TGGT1_206610, pyruvate dehydrogenase complex subunit PDH-E2 in Toxoplasma gondii

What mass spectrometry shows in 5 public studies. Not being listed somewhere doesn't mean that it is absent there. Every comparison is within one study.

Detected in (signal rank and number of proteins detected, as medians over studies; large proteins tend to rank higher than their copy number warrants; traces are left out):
tachyzoites — rank 370 of 4400 (3 studies, 200 to 500)
cultured cells — rank 400 of 2600 (1 study)

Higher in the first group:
cultured human cells | Toxoplasma gondii infection vs uninfected | quantified only in infected (n=6)